cytochrome c oxidase assembly factor 3 (COA3) in Equus caballus

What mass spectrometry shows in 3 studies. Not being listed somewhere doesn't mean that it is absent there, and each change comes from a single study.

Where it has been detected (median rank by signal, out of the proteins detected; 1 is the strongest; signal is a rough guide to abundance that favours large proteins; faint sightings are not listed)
* right ventricle	no. 890 of 4600 (1 study)
* left atrium	no. 790 of 3100 (3 studies, 600 to 1600)
* left ventricle	no. 1100 of 3600 (2 studies, 970 to 1200)
* right atrium	no. 1400 of 3900 (2 studies, 980 to 1700)